**WIN1 (Acetylornithine aminotransferase, chloroplastic/mitochondrial) in Arabidopsis thaliana**

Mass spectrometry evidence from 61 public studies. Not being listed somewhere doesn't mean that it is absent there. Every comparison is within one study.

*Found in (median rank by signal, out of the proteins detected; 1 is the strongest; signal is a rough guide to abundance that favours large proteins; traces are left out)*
cell suspension culture  no. 480 of 4800 (1 study)
shoot  no. 510 of 4100 (6 studies, 260 to 760)
rosette  no. 470 of 3100 (4 studies, 390 to 630)
seedling (Arabidopsis thaliana with Actinacidiphila cocklensis)  no. 430 of 2400 (1 study)
seedling (Arabidopsis thaliana with Actinacidiphila bryophytorum)  no. 430 of 2400 (1 study)
leaf epidermis  no. 540 of 3700 (1 study)
seed  no. 800 of 7800 (1 study)
whole plant  no. 700 of 4600 (5 studies, 280 to 1400)
leaf  no. 560 of 2600 (14 studies, middle half 460 to 690)
seedling  no. 690 of 3900 (20 studies, middle half 490 to 910)
leaf epidermis (Arabidopsis thaliana with Fusarium graminearum)  no. 710 of 3600 (1 study)
cultured cells  no. 710 of 3500 (3 studies, 660 to 720)
root  no. 950 of 5700 (6 studies, 710 to 1500)
dry seed  no. 1900 of 2800 (1 study)

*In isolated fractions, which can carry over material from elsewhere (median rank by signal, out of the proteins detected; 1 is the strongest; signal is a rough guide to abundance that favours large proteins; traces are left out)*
cell suspension culture, soluble fraction  no. 430 of 6000 (1 study)
cotyledon, soluble fraction  no. 240 of 1800 (1 study)
leaf, ammonium sulfate fraction  no. 250 of 1300 (1 study)
hypocotyl, cytosol  no. 480 of 2900 (1 study)
seed, polysomes  no. 1500 of 5300 (1 study)

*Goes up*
YFP-AFP2 overexpression vs dwa1 dwa2 double mutant, both in dwa1 dwa2 background, in dry seeds of Arabidopsis thaliana: 1.7× (n=3)
24 h white light vs 0 h (etiolated), in whole seedlings of Arabidopsis thaliana Col-0 grown 3 days in the dark: 1.7× (n=3)
48 h white light vs 0 h (etiolated), in whole seedlings of Arabidopsis thaliana Col-0 grown 3 days in the dark: 2.5× (n=3)
72 h white light vs 0 h (etiolated), in whole seedlings of Arabidopsis thaliana Col-0 grown 3 days in the dark: 2.4× (n=3)
96 h white light vs 0 h (etiolated), in whole seedlings of Arabidopsis thaliana Col-0 grown 3 days in the dark: 2.6× (n=3)

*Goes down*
snap33-1 mutant vs wild type, in 12-day-old Arabidopsis thaliana seedlings: 2× (n=3)
lincomycin vs untreated, in Col-0, in 6-day-old Arabidopsis thaliana Col-0 seedlings: 1.9× (n=3)
carbon starvation vs control with carbon, in atg5 knockout, in Arabidopsis thaliana plants: 2× (n=4)
nitrogen starvation vs control with nitrogen, in atg5 knockout, in Arabidopsis thaliana plants: 1.8× (n=4)
carbon starvation vs control with carbon, in atg7 knockout, in Arabidopsis thaliana plants: 1.9× (n=4)
nitrogen starvation vs control with nitrogen, in atg7 knockout, in Arabidopsis thaliana plants: 1.8× (n=4); this study has 2 more such comparisons